## PF3D7_0102900, aspartate--tRNA ligase in Plasmodium falciparum

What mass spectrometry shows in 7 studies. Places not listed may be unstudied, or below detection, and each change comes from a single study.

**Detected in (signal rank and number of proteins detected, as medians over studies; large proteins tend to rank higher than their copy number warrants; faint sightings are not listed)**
  asexual blood stage (Plasmodium falciparum with Homo sapiens)  no. 200 of 5900 (1 study)
  cultured cells  no. 340 of 3500 (3 studies, 200 to 500)
  stage V gametocytes  no. 350 of 2300 (1 study)
  gametocytes  no. 730 of 4300 (1 study)
  cultured cells (Plasmodium falciparum with Homo sapiens)  no. 1400 of 2500 (1 study)

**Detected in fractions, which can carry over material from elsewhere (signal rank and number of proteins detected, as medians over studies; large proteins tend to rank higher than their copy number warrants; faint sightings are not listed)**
  gametocytes, 25-35% sucrose fraction  no. 440 of 1600 (1 study)